Proteins biotinylated by cilia-targeted Arl13b-TurboID in adult mouse brain

Arl13b is a small GTPase concentrated in the membrane of primary cilia. Fusing it to TurboID, an engineered biotin ligase, tags proteins close to the cilium with biotin in living mice. Biotinylated proteins were captured on streptavidin beads from the brains of Arl13b-TurboID mice and compared with pull-downs from wild-type mice that carry no ligase.

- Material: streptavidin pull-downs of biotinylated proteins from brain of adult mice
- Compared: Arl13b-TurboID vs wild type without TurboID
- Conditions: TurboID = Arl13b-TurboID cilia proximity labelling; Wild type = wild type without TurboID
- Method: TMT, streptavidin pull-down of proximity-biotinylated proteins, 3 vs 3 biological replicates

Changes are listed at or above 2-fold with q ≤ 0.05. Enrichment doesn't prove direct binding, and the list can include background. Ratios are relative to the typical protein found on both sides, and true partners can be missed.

Of 736 proteins tested, 24 were enriched.

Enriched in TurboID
- Ncam1 – Neural cell adhesion molecule 1	39-fold
- Snca – Alpha-synuclein	33-fold
- Tln2 – Talin-2	28-fold
- Myo6 – Unconventional myosin-VI	22-fold
- Ablim1 – Actin-binding LIM protein 1	21-fold
- Arhgap21 – Rho GTPase-activating protein 21	20-fold
- Snap25 – Synaptosomal-associated protein 25	19-fold
- Slc1a2 – Excitatory amino acid transporter 2	17-fold
- Txn – Thioredoxin	14-fold
- Epb41l2 – Band 4.1-like protein 2	14-fold
- Eps15l1 – Epidermal growth factor receptor substrate 15-like 1	14-fold
- Stim1 – Stromal interaction molecule 1	12-fold
- Epb41l1 – Band 4.1-like protein 1	12-fold
- Slc4a4 – Electrogenic sodium bicarbonate cotransporter 1	12-fold
- Shank3 – SH3 and multiple ankyrin repeat domains protein 3	10-fold
- Ermn – Ermin	9.5-fold
- Srcin1 – SRC kinase signaling inhibitor 1	9.1-fold
- Agfg1 – Arf-GAP domain and FG repeat-containing protein 1	7.6-fold
- Bin1 – Myc box-dependent-interacting protein 1	7.1-fold
- Rtn4 – Reticulon-4	6-fold
- Epb41l3 – Band 4.1-like protein 3	5.9-fold
- Rtn3 – Reticulon-3	5.9-fold
- Atp1a1 – Sodium/potassium-transporting ATPase subunit alpha-1	4.5-fold
- Asrgl1 – Isoaspartyl peptidase/L-asparaginase	3.7-fold

The enriched proteins are mostly membrane and membrane-skeleton proteins, including the adhesion molecule Ncam1, Snap25, Shank3 and three band 4.1-like proteins. Glial proteins such as the astrocyte transporters Slc1a2 and Slc4a4 and the oligodendrocyte protein ermin also appear, which fits labelling across several brain cell types. Arl13b itself is not among them, and proximity labelling can also tag proteins near any fusion protein that sits outside cilia.